## Putative Basement membrane-specific heparan sulfate proteoglycan core protein (APZ42_019106), Daphnia magna [A0A164YKH6]

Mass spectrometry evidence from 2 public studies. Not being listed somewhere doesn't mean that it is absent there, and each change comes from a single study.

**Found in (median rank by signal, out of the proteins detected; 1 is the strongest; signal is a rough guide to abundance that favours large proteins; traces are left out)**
gut [rank 71 of 5000 (1 study)]
whole body [rank 120 of 4400 (1 study)]
whole organism [rank 160 of 2300 (1 study)]